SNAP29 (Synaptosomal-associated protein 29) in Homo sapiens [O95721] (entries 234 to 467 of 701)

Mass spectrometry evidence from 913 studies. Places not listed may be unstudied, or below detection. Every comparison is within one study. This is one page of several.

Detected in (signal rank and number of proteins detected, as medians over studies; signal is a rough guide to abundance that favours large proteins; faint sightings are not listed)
QBI-293 cells | no. 2600 of 7000 (1 study)
hepatocyte spheroids | no. 1700 of 3100 (2 studies, 1300 to 2100)
SUP-T1 cells | no. 1600 of 2700 (2 studies, 1500 to 1700)
melanoma | no. 2600 of 7300 (3 studies, 2300 to 4200)
esophagus | no. 2100 of 4600 (4 studies, 1000 to 2800)
blood neutrophils | no. 1900 of 4000 (7 studies, 1300 to 3200)
blood | no. 1800 of 3400 (1 study)
NCI-H929 cells | no. 2900 of 8500 (1 study)
THP-1 macrophages | no. 2300 of 5500 (7 studies, 940 to 2800)
colon organoids | no. 2700 of 7500 (1 study)
PC-3 cells | no. 2600 of 6900 (7 studies, 1900 to 3400)
SW620 cells | no. 2600 of 6700 (4 studies, 1300 to 4000)
MRC-5 cells (Homo sapiens with Simian adenovirus Y25 with Severe acute respiratory syndrome coronavirus 2) | no. 2400 of 5900 (1 study)
lung endothelial cells | no. 2900 of 8500 (1 study)
left ventricle myocardium | no. 1700 of 2800 (1 study)
HFFF-TERT fibroblasts (Homo sapiens with human cytomegalovirus) | no. 2400 of 5800 (1 study)
dermal lymphatic endothelial cells | no. 2100 of 4600 (1 study)
coronary artery smooth muscle cells | no. 1900 of 3600 (2 studies)
right atrium | no. 2300 of 5200 (2 studies, 1700 to 2900)
NCI-H1568 cells | no. 2700 of 7200 (1 study)
HFFF2 cells | no. 2600 of 6700 (1 study)
kidney endothelial cells | no. 2900 of 8500 (1 study)
H1792 cells | no. 1700 of 2900 (1 study)
LPS141 cells | no. 2600 of 6600 (1 study)
SK-MEL-239 cells | no. 2200 of 4700 (1 study)
Huh7 cells (Homo sapiens with Severe acute respiratory syndrome coronavirus 2) | no. 2400 of 5900 (2 studies, 1300 to 3500)
JJN-3 cells | no. 2900 of 8400 (1 study)
cerebral cortex | no. 2400 of 5600 (3 studies, 2300 to 4000)
activated CD4+ T cells | no. 1900 of 3400 (1 study)
LGG275 astrocytoma cells | no. 2300 of 5300 (1 study)
liver endothelial cells | no. 2900 of 8400 (1 study)
A549 cells (Homo sapiens with Severe acute respiratory syndrome coronavirus 2) | no. 2500 of 6000 (2 studies, 2300 to 2700)
DAOY cells | no. 2500 of 5900 (2 studies, 2100 to 2800)
MIA PaCa-2 cells | no. 2400 of 5600 (10 studies, middle half 1700 to 3000)
HEK293A cells | no. 2100 of 4400 (1 study)
peripheral blood leukocytes | no. 2100 of 4100 (1 study)
dermal microvascular endothelial cells | no. 2600 of 6700 (2 studies, 1900 to 3300)
aortic endothelial cells | no. 2500 of 6100 (2 studies, 2200 to 2900)
BT-474 cells | no. 2900 of 8000 (2 studies, 2400 to 3400)
SK-N-BE(2) cells | no. 2600 of 6600 (2 studies, 1700 to 3500)
bronchial epithelial cells (Homo sapiens with Severe acute respiratory syndrome coronavirus 2) | no. 2400 of 5400 (1 study)
organotypic epidermis | no. 2700 of 6700 (1 study)
left ventricle | no. 2400 of 5600 (4 studies, 2200 to 2800)
astrocytes | no. 2100 of 4000 (2 studies, 1300 to 2800)
dental pulp stem cells | no. 2100 of 4400 (1 study)
JHOC-5 cells | no. 2700 of 6900 (2 studies, 1800 to 3600)
KG-1 cells | no. 2500 of 6000 (1 study)
HFF-1 cells (Homo sapiens with Monkeypox virus) | no. 1800 of 3000 (1 study)
CHME3 cells | no. 2000 of 3800 (1 study)
brain endothelial cells | no. 3000 of 8500 (1 study)
H441 cells | no. 2800 of 7600 (3 studies, 1900 to 4400)
LS174T cells | no. 2200 of 4700 (2 studies, 1400 to 3100)
fibroblasts | no. 2700 of 7000 (4 studies, 1600 to 4700)
bronchial epithelial cells | no. 2400 of 5500 (1 study)
AGS cells | no. 2400 of 5300 (3 studies, 2300 to 2400)
NCI-H1650 cells | no. 1900 of 3300 (1 study)
MOLM-13 cells | no. 2900 of 7600 (2 studies, 2300 to 3400)
liver sinusoidal endothelial cells | no. 2700 of 6800 (1 study)
subcutaneous adipose tissue | no. 2300 of 4800 (2 studies, 1900 to 2600)
cardiac fibroblasts | no. 2100 of 3900 (1 study)
MEL202 R625G-DEG cells | no. 2900 of 7900 (1 study)
anterior lens capsule | no. 2400 of 5500 (1 study)
MDA-MB-231 cells | no. 2400 of 5100 (25 studies, middle half 2100 to 2700)
cultured adipocytes | no. 2600 of 6000 (1 study)
bronchial epithelial cells (Homo sapiens with Severe acute respiratory syndrome-related coronavirus) | no. 2400 of 5400 (1 study)
SaOS-2 cells | no. 2400 of 5400 (2 studies, 2000 to 2900)
A549 cells (Homo sapiens with Influenza A virus) | no. 2800 of 7100 (4 studies, 2400 to 3400)
colorectal adenoma | no. 2400 of 5200 (2 studies, 1700 to 3100)
RPTEC/TERT1 cells | no. 1900 of 3300 (2 studies, 1600 to 2300)
temporal lobe | no. 2000 of 3800 (1 study)
hESC-derived organoids | no. 2800 of 7200 (1 study)
adrenal gland | no. 2800 of 6900 (2 studies, 2500 to 3000)
ES-2 cells | no. 2300 of 4800 (1 study)
SeAx cells | no. 2000 of 3500 (1 study)
ARPE-19 cells | no. 2700 of 6600 (2 studies, 2300 to 3100)
trophectoderm-like cells | no. 3100 of 8600 (1 study)
brain | no. 2400 of 4900 (4 studies, 1400 to 2700)
skeletal muscle | no. 1900 of 3200 (3 studies, 1100 to 2900)
olfactory neuroepithelial cells | no. 1800 of 2900 (1 study)
RKO cells | no. 2900 of 7100 (4 studies, 2500 to 3400)
T2 cells | no. 2300 of 4700 (1 study)
NIH:OVCAR-3 cells | no. 2400 of 4900 (1 study)
U251 cells | no. 2500 of 5400 (3 studies, 2000 to 3400)
A-498 cells | no. 2900 of 7400 (1 study)
bile duct | no. 2300 of 4600 (1 study)
A549-hACE2 cells (Homo sapiens with Severe acute respiratory syndrome coronavirus 2) | no. 2800 of 6700 (1 study)
A549-hACE2 cells | no. 2800 of 6700 (1 study)
Huh7 cells (Homo sapiens with MERS coronavirus) | no. 2800 of 6900 (1 study)
SUM159PT cells | no. 2600 of 6000 (4 studies, 2200 to 3300)
podocytes | no. 1800 of 2900 (1 study)
HCT116 cells | no. 2600 of 5900 (24 studies, middle half 2300 to 3400)
keratinocytes | no. 2200 of 4000 (5 studies, 2000 to 2600)
urothelial tumor cells | no. 2100 of 3700 (1 study)
iPSC-derived microglia | no. 2800 of 6700 (2 studies, 1700 to 3900)
OKF6/TERT1 cells | no. 2200 of 4100 (1 study)
COR-L24 cells | no. 3200 of 8500 (1 study)
osteoblasts | no. 2900 of 7100 (1 study)
brain organoids (Homo sapiens with Oropouche virus) | no. 2500 of 5200 (1 study)
low-density neutrophils | no. 2000 of 3200 (1 study)
primary hepatocytes | no. 2500 of 5400 (2 studies, 2100 to 2900)
colon | no. 2400 of 4800 (3 studies, 1500 to 2600)
peripheral blood AML blasts | no. 2600 of 5500 (1 study)
HPB-ALL cells | no. 2000 of 3200 (1 study)
BT-20 cells | no. 2700 of 6000 (2 studies, 1900 to 3500)
JeKo-1 cells | no. 2600 of 5500 (1 study)
peripheral blood leukemia cells | no. 2600 of 5600 (3 studies, 2600 to 2900)
PL-21 cells | no. 2600 of 5700 (1 study)
MCF7 and T47D cells | no. 3000 of 7400 (1 study)
myocardium | no. 2700 of 6000 (1 study)
luminal progenitor cells | no. 2700 of 5800 (1 study)
middle temporal gyrus | no. 2000 of 3200 (1 study)
bone marrow mesenchymal stromal cells | no. 2700 of 5800 (1 study)
TEX cells | no. 2900 of 6800 (1 study)
UT-7 cells | no. 2700 of 5900 (1 study)
ME-1 cells | no. 2700 of 5800 (1 study)
kidney tubules | no. 2500 of 5000 (1 study)
honeycomb cyst airway | no. 2100 of 3500 (1 study)
heart left ventricle | no. 2900 of 6800 (2 studies, 2500 to 3300)
Caki-2 cells | no. 2000 of 3300 (1 study)
blood outgrowth endothelial cells | no. 3200 of 8300 (1 study)
LS180 cells | no. 3700 of 11000 (1 study)
WM239A cells | no. 3000 of 7200 (1 study)
HT-1080 cells | no. 3200 of 8200 (3 studies, 2800 to 4500)
bone marrow plasma cells | no. 2500 of 4900 (2 studies, 2300 to 2700)
LM2 cells | no. 3000 of 7400 (1 study)
PNT1A cells | no. 2600 of 5300 (1 study)
KARPAS-45 cells | no. 2100 of 3400 (1 study)
ALL-SIL cells | no. 2000 of 3300 (1 study)
gastric cancer cell lines | no. 3100 of 7500 (1 study)
kidney tubulointerstitium | no. 2900 of 6800 (1 study)
OCI-AML5 cells | no. 2700 of 5900 (1 study)
iPSC-derived neural cells | no. 3300 of 8300 (1 study)
hepatic stellate cells | no. 2900 of 6400 (1 study)
OCI-AML2 cells | no. 2600 of 5200 (2 studies, 2400 to 2800)
cultured cancer cells | no. 3300 of 8300 (1 study)
OPM-2 cells | no. 3200 of 8100 (1 study)
iPSC-derived endothelial cells | no. 2900 of 6700 (1 study)
PEO1 cells | no. 2800 of 6300 (1 study)
sensorimotor cortex | no. 2000 of 3200 (1 study)
CCRF-CEM cells | no. 2200 of 3600 (1 study)
Panc 10.05 cells | no. 2700 of 5500 (1 study)
oral squamous cell carcinoma | no. 2400 of 4600 (1 study)
circulating osteoprogenitor cells | no. 1900 of 2900 (1 study)
cerebral organoids | no. 2900 of 6500 (6 studies, 1600 to 3800)
monocyte-derived mature dendritic cells (Homo sapiens with Human alphaherpesvirus 2) | no. 2200 of 3800 (1 study)
AML cells | no. 2800 of 5800 (4 studies, 2600 to 3100)
iPSC-derived retinal pigment epithelium | no. 3200 of 7600 (1 study)
liver | no. 2500 of 4900 (13 studies, middle half 1900 to 2800)
colorectal tumor | no. 3300 of 8000 (2 studies, 3100 to 3400)
CD4+CCR6+ T cells | no. 2600 of 5000 (1 study)
293T cells (Homo sapiens with Severe acute respiratory syndrome coronavirus 2) | no. 3200 of 7600 (1 study)
iPSC-derived neurons | no. 3000 of 6600 (3 studies, 1000 to 5200)
Ewing sarcoma cells | no. 3100 of 7300 (1 study)
NCI-H2030 cells | no. 2700 of 5600 (2 studies, 2200 to 3300)
A375R cells | no. 2700 of 5600 (1 study)
ChiPS4 cells | no. 2300 of 3900 (1 study)
internal thoracic artery endothelial cells | no. 2000 of 3000 (1 study)
HepG2 cells | no. 3100 of 7200 (15 studies, middle half 2600 to 4300)
OECM-1 cells | no. 3000 of 6700 (1 study)
A549 cells (Homo sapiens with Influenza B virus) | no. 2700 of 5300 (1 study)
synovial membrane | no. 3100 of 7000 (1 study)
exocrine pancreas | no. 2800 of 5800 (2 studies, 2200 to 3400)
293T cells | no. 3200 of 7600 (1 study)
metastatic pancreatic ductal adenocarcinoma tumor | no. 3100 of 7000 (1 study)
LP-1 cells | no. 3300 of 8100 (1 study)
pluripotent stem cell-derived neurons | no. 2400 of 4100 (1 study)
MO3.13 cells | no. 2100 of 3100 (1 study)
transplanted colon organoids | no. 2500 of 4700 (1 study)
induced pluripotent stem cells | no. 3300 of 7700 (12 studies, middle half 3000 to 3700)
myoblasts | no. 2200 of 3400 (1 study)
HBEC3-KT cells | no. 2500 of 4600 (1 study)
OMM2.3 cells | no. 2100 of 3300 (1 study)
Calu-3 cells | no. 3200 of 7400 (2 studies, 2600 to 3800)
proximal tubular epithelial cells | no. 3000 of 6400 (1 study)
Burkitt lymphoma tumor | no. 2600 of 4900 (1 study)
induced regulatory T cells | no. 2200 of 3500 (1 study)
astrocytes (Homo sapiens with Human immunodeficiency virus 1 with Severe acute respiratory syndrome coronavirus 2) | no. 2800 of 5600 (1 study)
H4 neuroglioma cells | no. 2200 of 3500 (1 study)
astrocytes (Homo sapiens with Severe acute respiratory syndrome coronavirus 2) | no. 2800 of 5600 (1 study)
LNCaP AI cells | no. 3100 of 6700 (1 study)
gingival fibroblasts (Homo sapiens with Human alphaherpesvirus 1) | no. 2700 of 5200 (1 study)
BE(2)-C cells | no. 3200 of 7400 (1 study)
umbilical vein endothelial cells | no. 2900 of 5900 (3 studies, 2000 to 3000)
IMR-90 cells | no. 3300 of 7500 (1 study)
kidney cortex | no. 3000 of 6200 (1 study)
HEL cells | no. 2800 of 5500 (1 study)
SIG-M5 cells | no. 2900 of 5800 (1 study)
Caco-2 cells (Homo sapiens with Severe acute respiratory syndrome coronavirus 2) | no. 2700 of 5100 (4 studies, 2200 to 3300)
MM6 cells | no. 2900 of 5900 (1 study)
bladder cancer cell lines | no. 2700 of 4900 (1 study)
hepatocytes | no. 2600 of 4800 (4 studies, 2300 to 2900)
cortical organoids | no. 2700 of 4900 (3 studies, 2500 to 2800)
regulatory T cells | no. 2100 of 3100 (1 study)
EBC-1 cells | no. 2700 of 5000 (2 studies, 1800 to 3600)
22Rv1 cells | no. 2800 of 5200 (7 studies, 1500 to 4300)
NB4 cells | no. 3000 of 6000 (1 study)
PEER cells | no. 2200 of 3400 (1 study)
Hs 578T cells | no. 2900 of 5600 (2 studies, 2000 to 3700)
MOLT-16 cells | no. 2200 of 3400 (1 study)
mature monocyte-derived dendritic cells | no. 2400 of 3800 (1 study)
Mono-Mac-6 cells | no. 3000 of 6000 (1 study)
myoblasts (Homo sapiens with Zika virus) | no. 2200 of 3300 (1 study)
glioma stem cells | no. 3600 of 8500 (2 studies, 2600 to 4500)
cultured breast cell line | no. 3200 of 6900 (1 study)
A431/CCKBR cells | no. 2300 of 3500 (1 study)
GAMG cells | no. 3200 of 7000 (2 studies, 2800 to 3700)
ML-2 cells | no. 3000 of 5800 (1 study)
RS4;11 cells | no. 3000 of 5800 (1 study)
induced neurons | no. 3200 of 6700 (4 studies, 1800 to 3700)
cerebellum | no. 2300 of 3400 (2 studies, 1900 to 2600)
interventricular septum | no. 2900 of 5400 (1 study)
intestinal organoid monolayers (Homo sapiens with microbial community) | no. 3100 of 6300 (1 study)
vertebra | no. 3000 of 5700 (1 study)
urothelial tumoroids | no. 2400 of 3800 (1 study)
iPSC-derived astrocytes | no. 3100 of 6100 (2 studies, 2700 to 3400)
LOUCY cells | no. 2400 of 3600 (1 study)
ovarian clear cell carcinoma cells | no. 3100 of 6100 (1 study)
HL-60 cells | no. 3000 of 5700 (3 studies, 1200 to 4000)
HSB-2 cells | no. 2300 of 3300 (1 study)
RPE1 cells | no. 2800 of 5100 (2 studies, 2700 to 3000)
spleen | no. 2200 of 3200 (1 study)
jejunal enterocytes | no. 3100 of 6200 (1 study)
Kasumi-1 cells | no. 2700 of 4500 (3 studies, 1900 to 3300)
colon mucosa | no. 2800 of 4900 (1 study)
H9 embryonic stem cells | no. 2700 of 4600 (1 study)
skeletal muscle myotubes | no. 2300 of 3300 (1 study)
midbrain organoids | no. 3200 of 6300 (1 study)
jejunal enteroids | no. 3300 of 6700 (1 study)
left atrium | no. 2900 of 5300 (1 study)
KURAMOCHI cells | no. 2900 of 5100 (1 study)
liver spheroids | no. 3100 of 5900 (1 study)
bone marrow mesenchymal stem cells | no. 3400 of 7100 (1 study)
skin | no. 2400 of 3400 (7 studies, 380 to 3000)
urinary bladder | no. 2700 of 4600 (1 study)